## At1g65030 (At1g65030), Arabidopsis thaliana [AT1G65030]

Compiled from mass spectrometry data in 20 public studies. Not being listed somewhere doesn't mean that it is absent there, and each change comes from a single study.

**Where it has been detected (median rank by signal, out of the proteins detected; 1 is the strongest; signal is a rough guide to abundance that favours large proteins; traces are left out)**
• mature pollen [no. 1000 of 3700 (1 study)]
• whole plant [no. 2400 of 8500 (2 studies, 1100 to 3600)]
• embryo [no. 1200 of 1900 (1 study)]
• cell suspension culture [no. 2400 of 4800 (1 study)]
• root [no. 3400 of 6600 (3 studies, 2800 to 5500)]
• cultured cells [no. 2800 of 4700 (2 studies, 1800 to 3900)]
• seedling [no. 3200 of 5800 (3 studies, 1400 to 3200)]
• seed [no. 4700 of 7800 (1 study)]

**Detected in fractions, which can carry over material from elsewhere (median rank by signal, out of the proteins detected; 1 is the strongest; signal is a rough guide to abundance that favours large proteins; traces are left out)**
• cultured cells, clathrin-coated vesicles [no. 950 of 3400 (1 study)]

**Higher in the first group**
• phosphate vs phosphate-starved, in Arabidopsis thaliana suspension cell cultures: 1.9x (n=4)
• imbibed (48 h) vs after-ripened seeds, monosomal fraction, in seeds of Arabidopsis thaliana accession Cvi-0: 3x (n=3)
• 24 h white light vs 0 h (etiolated), in whole seedlings of Arabidopsis thaliana Col-0 grown 3 days in the dark: 2x (n=3)
• 72 h white light vs 0 h (etiolated), in whole seedlings of Arabidopsis thaliana Col-0 grown 3 days in the dark: 2.5x (n=3)

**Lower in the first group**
• light-grown vs dark-grown, in Arabidopsis thaliana cell suspension cultures: 1.5x (n=4)
• nitrogen starvation vs control with nitrogen, in atg5 knockout, in Arabidopsis thaliana plants: quantified only in atg5 control (n=4)

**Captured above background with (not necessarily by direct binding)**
• VRN1-FLAG line #37 IP vs IP in wild type without the transgene, in anti-FLAG immunoprecipitates from crosslinked nuclei of Arabidopsis thaliana seedlings: 3x (n=2)
• TurboID-ROP6 pull-down vs TurboID-YFP alone, both IAA-treated, in streptavidin pull-downs from 7-day-old Arabidopsis thaliana seedlings expressing TurboID-Venus-ROP6 vs streptavidin pull-downs from 7-day-old Arabidopsis thaliana seedlings expressing TurboID-YFP: quantified only in ROP6 IAA (n=3)